# Glucosamine (UDP-N-acetyl)-2-epimerase/N-acetylmannosamine kinase (GNE) in Bos taurus

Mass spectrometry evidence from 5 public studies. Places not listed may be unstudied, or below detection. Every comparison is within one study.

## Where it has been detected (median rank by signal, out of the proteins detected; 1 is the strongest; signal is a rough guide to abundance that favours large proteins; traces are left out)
- granulosa cells	rank 1700 of 4100 (1 study)
- submandibular gland	rank 1900 of 3100 (1 study)
- anterior pituitary	rank 2300 of 3800 (1 study)
- testis	rank 2700 of 4400 (1 study)
- myoblasts	rank 3100 of 4800 (1 study)